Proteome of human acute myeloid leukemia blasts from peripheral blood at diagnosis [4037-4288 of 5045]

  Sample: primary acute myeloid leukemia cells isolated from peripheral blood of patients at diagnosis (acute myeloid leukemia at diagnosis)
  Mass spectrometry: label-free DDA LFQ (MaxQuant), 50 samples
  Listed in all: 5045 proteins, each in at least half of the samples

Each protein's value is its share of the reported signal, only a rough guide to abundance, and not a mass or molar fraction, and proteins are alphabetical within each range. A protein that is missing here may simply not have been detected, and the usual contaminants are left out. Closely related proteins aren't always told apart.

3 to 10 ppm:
  ABCF3 – ATP-binding cassette sub-family F member 3 [Q9NUQ8]
  AK1 – Adenylate kinase isoenzyme 1 [P00568]
  ALG12 – Dol-P-Man:Man(7)GlcNAc(2)-PP-Dol alpha-1,6-mannosyltransferase [Q9BV10]
  ALG6 – Dolichyl pyrophosphate Man9GlcNAc2 alpha-1,3-glucosyltransferase [Q9Y672]
  ANAPC1 – Anaphase-promoting complex subunit 1 [Q9H1A4]
  ANKRD17 – Ankyrin repeat domain-containing protein 17 [O75179]
  ANKRD27 – Ankyrin repeat domain-containing protein 27 [Q96NW4]
  ANTXR2 – Anthrax toxin receptor 2 [P58335]
  AP1S1 – AP-1 complex subunit sigma-1A [P61966]
  APOBEC3B – DNA dC->dU-editing enzyme APOBEC-3B [Q9UH17]
  APOL2 – Apolipoprotein L2 [Q9BQE5]
  ARFGEF2 – Brefeldin A-inhibited guanine nucleotide-exchange protein 2 [Q9Y6D5]
  ARID3A – AT-rich interactive domain-containing protein 3A [Q99856]
  ARMCX3 – Armadillo repeat-containing X-linked protein 3 [Q9UH62]
  ASAP1 – Arf-GAP with SH3 domain, ANK repeat and PH domain-containing protein 1 [Q9ULH1]
  ATP11A – Phospholipid-transporting ATPase IH [P98196]
  ATP6AP2 – Renin receptor [O75787]
  ATP8A1 – Phospholipid-transporting ATPase IA [Q9Y2Q0]
  BCAT1 – Branched-chain-amino-acid aminotransferase, cytosolic [P54687]
  BCL7A/BCL7B – B-cell CLL/lymphoma 7 protein family member A [Q4VC05]
  BLOC1S3 – Biogenesis of lysosome-related organelles complex 1 subunit 3 [Q6QNY0]
  BLOC1S6 – Biogenesis of lysosome-related organelles complex 1 subunit 6 [Q9UL45]
  BNIP2 – BCL2/adenovirus E1B 19 kDa protein-interacting protein 2 [Q12982]
  BRD8 – Bromodomain-containing protein 8 [Q9H0E9]
  BRMS1 – Breast cancer metastasis-suppressor 1 [Q9HCU9]
  C11orf68 – UPF0696 protein C11orf68 [Q9H3H3]
  C17orf75 – Protein Njmu-R1 [Q9HAS0]
  C19orf25 – UPF0449 protein C19orf25 [Q9UFG5]
  C2CD5 – C2 domain-containing protein 5 [Q86YS7]
  CASP7 – Caspase-7 [P55210]
  CC2D1A – Coiled-coil and C2 domain-containing protein 1A [Q6P1N0]
  CC2D1B – Coiled-coil and C2 domain-containing protein 1B [Q5T0F9]
  CCDC43 – Coiled-coil domain-containing protein 43 [Q96MW1]
  CCDC90B – Coiled-coil domain-containing protein 90B, mitochondrial [Q9GZT6]
  CD300LF – CMRF35-like molecule 1 [Q8TDQ1]
  CD4 – T-cell surface glycoprotein CD4 [P01730]
  CD46 – Membrane cofactor protein [P15529]
  CDC23 – Cell division cycle protein 23 homolog [Q9UJX2]
  CDC27 – Cell division cycle protein 27 homolog [P30260]
  CEP170 – Centrosomal protein of 170 kDa [Q5SW79]
  CEP250 – Centrosome-associated protein CEP250 [Q9BV73]
  CEPT1 – Choline/ethanolaminephosphotransferase 1 [Q9Y6K0]
  CHEK2 – Serine/threonine-protein kinase Chk2 [O96017]
  CHKB – Choline/ethanolamine kinase [Q9Y259]
  CHMP7 – Charged multivesicular body protein 7 [Q8WUX9]
  CHST12 – Carbohydrate sulfotransferase 12 [Q9NRB3]
  CIAO2A – Cytosolic iron-sulfur assembly component 2A [Q9H5X1]
  CLASP1 – CLIP-associating protein 1 [Q7Z460]
  CLK3 – Dual specificity protein kinase CLK3 [P49761]
  CLP1 – Polyribonucleotide 5'-hydroxyl-kinase Clp1 [Q92989]
  CMTM6 – CKLF-like MARVEL transmembrane domain-containing protein 6 [Q9NX76]
  COG1 – Conserved oligomeric Golgi complex subunit 1 [Q8WTW3]
  COL18A1 – Collagen alpha-1(XVIII) chain [P39060]
  COMMD7 – COMM domain-containing protein 7 [Q86VX2]
  CTDSPL2 – CTD small phosphatase-like protein 2 [Q05D32]
  CX3CR1 – CX3C chemokine receptor 1 [P49238]
  CXorf38 – Uncharacterized protein CXorf38 [Q8TB03]
  CYP51A1 – Lanosterol 14-alpha demethylase [Q16850]
  DDX49 – Probable ATP-dependent RNA helicase DDX49 [Q9Y6V7]
  DHCR7 – 7-dehydrocholesterol reductase [Q9UBM7]
  DICER1 – Endoribonuclease Dicer [Q9UPY3]
  DIPK2A – Divergent protein kinase domain 2A [Q8NDZ4]
  DLGAP4 – Disks large-associated protein 4 [Q9Y2H0]
  DOP1B – Protein DOP1B [Q9Y3R5]
  DPEP2 – Dipeptidase 2 [Q9H4A9]
  EI24 – Etoposide-induced protein 2.4 homolog [O14681]
  EIF4E3 – Eukaryotic translation initiation factor 4E type 3 [Q8N5X7]
  ELP2 – Elongator complex protein 2 [Q6IA86]
  EMC6 – ER membrane protein complex subunit 6 [Q9BV81]
  ENTPD1 – Ectonucleoside triphosphate diphosphohydrolase 1 [P49961]
  EPB42 – Protein 4.2 [P16452]
  F11 – Coagulation factor XI [P03951]
  FBXL20 – F-box/LRR-repeat protein 20 [Q96IG2]
  FLT3 – Receptor-type tyrosine-protein kinase FLT3 [P36888]
  FUCA2 – Plasma alpha-L-fucosidase [Q9BTY2]
  FUNDC2 – FUN14 domain-containing protein 2 [Q9BWH2]
  FYN – Tyrosine-protein kinase Fyn [P06241]
  GABARAP – Gamma-aminobutyric acid receptor-associated protein [O95166]
  GALK2 – N-acetylgalactosamine kinase [Q01415]
  GAS7 – Growth arrest-specific protein 7 [O60861]
  GATA1 – Erythroid transcription factor [P15976]
  GGA2 – ADP-ribosylation factor-binding protein GGA2 [Q9UJY4]
  GIMAP5 – GTPase IMAP family member 5 [Q96F15]
  GMEB1 – Glucocorticoid modulatory element-binding protein 1 [Q9Y692]
  GNL2 – Nucleolar GTP-binding protein 2 [Q13823]
  GOLGA7 – Golgin subfamily A member 7 [Q7Z5G4]
  GP5 – Platelet glycoprotein V [P40197]
  GRAMD4 – GRAM domain-containing protein 4 [Q6IC98]
  GSK3A – Glycogen synthase kinase-3 alpha [P49840]
  GTF2A2 – Transcription initiation factor IIA subunit 2 [P52657]
  HDAC7 – Histone deacetylase 7 [Q8WUI4]
  HEATR3 – HEAT repeat-containing protein 3 [Q7Z4Q2]
  HIKESHI – Protein Hikeshi [Q53FT3]
  HINT3 – Adenosine 5'-monophosphoramidase HINT3 [Q9NQE9]
  HMGN5 – High mobility group nucleosome-binding domain-containing protein 5 [P82970]
  HSDL1 – Inactive hydroxysteroid dehydrogenase-like protein 1 [Q3SXM5]
  HSPA14 – Heat shock 70 kDa protein 14 [Q0VDF9]
  IFT25 – Intraflagellar transport protein 25 homolog [Q9Y547]
  IGFBP7 – Insulin-like growth factor-binding protein 7 [Q16270]
  IGHM – Immunoglobulin heavy constant mu [P01871]
  IL17RA – Interleukin-17 receptor A [Q96F46]
  IMPA2 – Inositol monophosphatase 2 [O14732]
  INTS12 – Integrator complex subunit 12 [Q96CB8]
  IRAK4 – Interleukin-1 receptor-associated kinase 4 [Q9NWZ3]
  IRF2BPL – Probable E3 ubiquitin-protein ligase IRF2BPL [Q9H1B7]
  ISCU – Iron-sulfur cluster assembly enzyme ISCU [Q9H1K1]
  ITCH – E3 ubiquitin-protein ligase Itchy homolog [Q96J02]
  KIF13B – Kinesin-like protein KIF13B [Q9NQT8]
  LAGE3 – EKC/KEOPS complex subunit LAGE3 [Q14657]
  LCK – Tyrosine-protein kinase Lck [P06239]
  LILRB3 – Leukocyte immunoglobulin-like receptor subfamily B member 3 [O75022]
  LPCAT4 – Lysophospholipid acyltransferase LPCAT4 [Q643R3]
  LRCH3 – DISP complex protein LRCH3 [Q96II8]
  LZTFL1 – Leucine zipper transcription factor-like protein 1 [Q9NQ48]
  MAD2L1 – Mitotic spindle assembly checkpoint protein MAD2A [Q13257]
  MAN1A1 – Mannosyl-oligosaccharide 1,2-alpha-mannosidase IA [P33908]
  MAN1A2 – Mannosyl-oligosaccharide 1,2-alpha-mannosidase IB [O60476]
  MAP4K1 – Mitogen-activated protein kinase kinase kinase kinase 1 [Q92918]
  MARK2 – Serine/threonine-protein kinase MARK2 [Q7KZI7]
  MCRIP1 – Mapk-regulated corepressor-interacting protein 1 [C9JLW8]
  MED12 – Mediator of RNA polymerase II transcription subunit 12 [Q93074]
  MED15 – Mediator of RNA polymerase II transcription subunit 15 [Q96RN5]
  MED18 – Mediator of RNA polymerase II transcription subunit 18 [Q9BUE0]
  METTL1 – tRNA (guanine-N(7)-)-methyltransferase [Q9UBP6]
  METTL16 – RNA N(6)-adenosine-methyltransferase METTL16 [Q86W50]
  MFSD1 – Lysosomal dipeptide transporter MFSD1 [Q9H3U5]
  MGME1 – Mitochondrial genome maintenance exonuclease 1 [Q9BQP7]
  MICU1 – Calcium uptake protein 1, mitochondrial [Q9BPX6]
  MNAT1 – CDK-activating kinase assembly factor MAT1 [P51948]
  MROH1 – Maestro heat-like repeat-containing protein family member 1 [Q8NDA8]
  MRPL20 – Large ribosomal subunit protein bL20m [Q9BYC9]
  MRPS14 – Small ribosomal subunit protein uS14m [O60783]
  MTF2 – Metal-response element-binding transcription factor 2 [Q9Y483]
  MTMR14 – Phosphatidylinositol-3,5-bisphosphate 3-phosphatase MTMR14 [Q8NCE2]
  MTMR3 – Phosphatidylinositol-3,5-bisphosphate 3-phosphatase MTMR3 [Q13615]
  NACC1 – Nucleus accumbens-associated protein 1 [Q96RE7]
  NAGLU – Alpha-N-acetylglucosaminidase [P54802]
  NDE1 – Nuclear distribution protein nudE homolog 1 [Q9NXR1]
  NEMF – Ribosome quality control complex subunit NEMF [O60524]
  NLE1 – Notchless protein homolog 1 [Q9NVX2]
  NMNAT3 – Nicotinamide/nicotinic acid mononucleotide adenylyltransferase 3 [Q96T66]
  NOB1 – RNA-binding protein NOB1 [Q9ULX3]
  NPC1 – NPC intracellular cholesterol transporter 1 [O15118]
  NQO2 – Ribosyldihydronicotinamide dehydrogenase [quinone] [P16083]
  NR2C2 – Nuclear receptor subfamily 2 group C member 2 [P49116]
  NSD3 – Histone-lysine N-methyltransferase NSD3 [Q9BZ95]
  NUDCD3 – NudC domain-containing protein 3 [Q8IVD9]
  OAS1 – 2'-5'-oligoadenylate synthase 1 [P00973]
  OCIAD2 – OCIA domain-containing protein 2 [Q56VL3]
  ODF2 – Outer dense fiber protein 2 [Q5BJF6]
  ODR4 – Protein odr-4 homolog [Q5SWX8]
  OTUD6B – Deubiquitinase OTUD6B [Q8N6M0]
  OTULIN – Ubiquitin thioesterase otulin [Q96BN8]
  OVCA2 – Esterase OVCA2 [Q8WZ82]
  OXR1 – Oxidation resistance protein 1 [Q8N573]
  PAAF1 – Proteasomal ATPase-associated factor 1 [Q9BRP4]
  PACC1 – Proton-activated chloride channel [Q9H813]
  PAIP2 – Polyadenylate-binding protein-interacting protein 2 [Q9BPZ3]
  PAXIP1 – PAX-interacting protein 1 [Q6ZW49]
  PELO – Protein pelota homolog [Q9BRX2]
  PEX3 – Peroxisomal biogenesis factor 3 [P56589]
  PFDN4 – Prefoldin subunit 4 [Q9NQP4]
  PGGT1B – Geranylgeranyl transferase type-1 subunit beta [P53609]
  PHKG2 – Phosphorylase b kinase gamma catalytic chain, liver/testis isoform [P15735]
  PHRF1 – PHD and RING finger domain-containing protein 1 [Q9P1Y6]
  PIEZO1 – Piezo-type mechanosensitive ion channel component 1 [Q92508]
  PLEKHF2 – Pleckstrin homology domain-containing family F member 2 [Q9H8W4]
  PON2 – Serum paraoxonase/arylesterase 2 [Q15165]
  PPP2R1B – Serine/threonine-protein phosphatase 2A 65 kDa regulatory subunit A beta isoform [P30154]
  PPP4R1 – Serine/threonine-protein phosphatase 4 regulatory subunit 1 [Q8TF05]
  PRNP – Major prion protein [P04156]
  PSEN1 – Presenilin-1 [P49768]
  PTPMT1 – Phosphatidylglycerophosphatase and protein-tyrosine phosphatase 1 [Q8WUK0]
  PTPN18 – Tyrosine-protein phosphatase non-receptor type 18 [Q99952]
  PTPN9 – Tyrosine-protein phosphatase non-receptor type 9 [P43378]
  RABEP1 – Rab GTPase-binding effector protein 1 [Q15276]
  RABEP2 – Rab GTPase-binding effector protein 2 [Q9H5N1]
  RBM15B – Putative RNA-binding protein 15B [Q8NDT2]
  RBM6 – RNA-binding protein 6 [P78332]
  RBMS1 – RNA-binding motif, single-stranded-interacting protein 1 [P29558]
  RGS14 – Regulator of G-protein signaling 14 [O43566]
  RIPK1 – Receptor-interacting serine/threonine-protein kinase 1 [Q13546]
  RPS6KB1 – Ribosomal protein S6 kinase beta-1 [P23443]
  SAMD1 – Sterile alpha motif domain-containing protein 1 [Q6SPF0]
  SAMD9L – Sterile alpha motif domain-containing protein 9-like [Q8IVG5]
  SAP30L – Histone deacetylase complex subunit SAP30L [Q9HAJ7]
  SCML2 – Sex comb on midleg-like protein 2 [Q9UQR0]
  SDE2 – Splicing regulator SDE2 [Q6IQ49]
  SDHD – Succinate dehydrogenase [ubiquinone] cytochrome b small subunit, mitochondrial [O14521]
  SELL – L-selectin [P14151]
  SELP – P-selectin [P16109]
  SHKBP1 – SH3KBP1-binding protein 1 [Q8TBC3]
  SLC12A9 – Solute carrier family 12 member 9 [Q9BXP2]
  SLC15A4 – Solute carrier family 15 member 4 [Q8N697]
  SLC25A15 – Mitochondrial ornithine transporter 1 [Q9Y619]
  SLC25A46 – Mitochondrial outer membrane protein SLC25A46 [Q96AG3]
  SMARCAL1 – SWI/SNF-related matrix-associated actin-dependent regulator of chromatin subfamily A-like protein 1 [Q9NZC9]
  SNUPN – Snurportin-1 [O95149]
  SPAG9 – C-Jun-amino-terminal kinase-interacting protein 4 [O60271]
  SPARCL1 – SPARC-like protein 1 [Q14515]
  SRCAP – Helicase SRCAP [Q6ZRS2]
  STARD3NL – STARD3 N-terminal-like protein [O95772]
  STK38L – Serine/threonine-protein kinase 38-like [Q9Y2H1]
  TAB1 – TGF-beta-activated kinase 1 and MAP3K7-binding protein 1 [Q15750]
  TAF1 – Transcription initiation factor TFIID subunit 1 [P21675]
  TAMM41 – Phosphatidate cytidylyltransferase, mitochondrial [Q96BW9]
  TARBP1 – tRNA (guanosine(18)-2'-O)-methyltransferase TARBP1 [Q13395]
  TBC1D10C – Carabin [Q8IV04]
  TBCD – Tubulin-specific chaperone D [Q9BTW9]
  TCF25 – Ribosome quality control complex subunit TCF25 [Q9BQ70]
  TDP1 – Tyrosyl-DNA phosphodiesterase 1 [Q9NUW8]
  TGFBI – Transforming growth factor-beta-induced protein ig-h3 [Q15582]
  TGM2 – Protein-glutamine gamma-glutamyltransferase 2 [P21980]
  THNSL1 – Threonine synthase-like 1 [Q8IYQ7]
  TIGAR – Fructose-2,6-bisphosphatase TIGAR [Q9NQ88]
  TIMM10 – Mitochondrial import inner membrane translocase subunit Tim10 [P62072]
  TIMM10B – Mitochondrial import inner membrane translocase subunit Tim10 B [Q9Y5J6]
  TMBIM1 – Protein lifeguard 3 [Q969X1]
  TMEM160 – Transmembrane protein 160 [Q9NX00]
  TMEM222 – Transmembrane protein 222 [Q9H0R3]
  TMEM63A – Mechanosensitive cation channel TMEM63A [O94886]
  TRAM1 – Translocating chain-associated membrane protein 1 [Q15629]
  TRAPPC12 – Trafficking protein particle complex subunit 12 [Q8WVT3]
  TRIM38 – E3 ubiquitin-protein ligase TRIM38 [O00635]
  TRMT2A – tRNA (uracil-5-)-methyltransferase homolog A [Q8IZ69]
  TSSC4 – U5 small nuclear ribonucleoprotein TSSC4 [Q9Y5U2]
  TTC19 – Tetratricopeptide repeat protein 19, mitochondrial [Q6DKK2]
  UBAC2 – Ubiquitin-associated domain-containing protein 2 [Q8NBM4]
  UBE3C – Ubiquitin-protein ligase E3C [Q15386]
  UBL4A – Ubiquitin-like protein 4A [P11441]
  UPF3B – Regulator of nonsense transcripts 3B [Q9BZI7]
  UQCC1 – Ubiquinol-cytochrome c reductase complex assembly factor 1 [Q9NVA1]
  UTY – Histone demethylase UTY [O14607]
  VAV3 – Guanine nucleotide exchange factor VAV3 [Q9UKW4]
  VEZF1 – Vascular endothelial zinc finger 1 [Q14119]
  VMA22 – Vacuolar ATPase assembly protein VMA22 [Q96NT0]
  VPS37B – Vacuolar protein sorting-associated protein 37B [Q9H9H4]
  VPS8 – Vacuolar protein sorting-associated protein 8 homolog [Q8N3P4]
  WAC – WW domain-containing adapter protein with coiled-coil [Q9BTA9]
  WBP2 – WW domain-binding protein 2 [Q969T9]
  WDHD1 – WD repeat and HMG-box DNA-binding protein 1 [O75717]
  WDR48 – WD repeat-containing protein 48 [Q8TAF3]
  XPO4 – Exportin-4 [Q9C0E2]
  YJU2 – Splicing factor YJU2 [Q9BW85]
  ZBTB7A – Zinc finger and BTB domain-containing protein 7A [O95365]
  ZC3HAV1L – Zinc finger CCCH-type antiviral protein 1-like [Q96H79]
  ZFPM1 – Zinc finger protein ZFPM1 [Q8IX07]
  ZGPAT – Zinc finger CCCH-type with G patch domain-containing protein [Q8N5A5]
  ZMYM2 – Zinc finger MYM-type protein 2 [Q9UBW7]
  ZNF316 – Zinc finger protein 316 [A6NFI3]
  ZNF428 – Zinc finger protein 428 [Q96B54]
  ZNF687 – Zinc finger protein 687 [Q8N1G0]